## Canis lupus HSD17B12 (Hydroxysteroid 17-beta dehydrogenase 12) [E2RJ79]

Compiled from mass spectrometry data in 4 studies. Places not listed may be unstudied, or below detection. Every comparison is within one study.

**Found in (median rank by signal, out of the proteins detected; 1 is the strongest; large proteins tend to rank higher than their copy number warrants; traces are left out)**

- MDCK cells (Canis lupus familiaris with Influenza A virus) — no. 570 of 1300 (1 study)
- SI-6 cells (Canis lupus familiaris with Influenza A virus) — no. 660 of 1300 (1 study)
- endothelial colony-forming cells — no. 1800 of 7200 (1 study)

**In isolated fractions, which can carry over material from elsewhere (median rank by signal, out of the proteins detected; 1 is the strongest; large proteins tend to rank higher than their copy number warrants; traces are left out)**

- proximal colon, mucus — no. 800 of 3200 (1 study)
- distal colon, mucus — no. 1000 of 3600 (1 study)

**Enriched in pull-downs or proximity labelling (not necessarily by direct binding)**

- claudin 10b pull-down vs GFP alone — anti-GFP pull-downs from MDCK-C7 cells expressing tagged human claudins or GFP — 3.3-fold (n=4)
- claudin 12 pull-down vs GFP alone — anti-GFP pull-downs from MDCK-C7 cells expressing tagged human claudins or GFP — 3.2-fold (n=4)
- claudin 18.2 pull-down vs GFP alone — anti-GFP pull-downs from MDCK-C7 cells expressing tagged human claudins or GFP — 2.5-fold (n=4)
- claudin 5 pull-down vs GFP alone — anti-GFP pull-downs from MDCK-C7 cells expressing tagged human claudins or GFP — 2.3-fold (n=4)